rps9, 30S ribosomal protein S9 in Haloferax volcanii [HVO_2777]

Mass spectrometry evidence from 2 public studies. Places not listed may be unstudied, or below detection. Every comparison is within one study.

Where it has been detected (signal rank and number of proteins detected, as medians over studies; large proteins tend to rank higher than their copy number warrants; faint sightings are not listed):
cultured cells — #60 of 2200 (1 study)

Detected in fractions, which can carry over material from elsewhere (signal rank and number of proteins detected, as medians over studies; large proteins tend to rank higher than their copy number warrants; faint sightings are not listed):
cultured cells, membranes — #16 of 2200 (1 study)
cultured cells, soluble fraction — #43 of 2200 (1 study)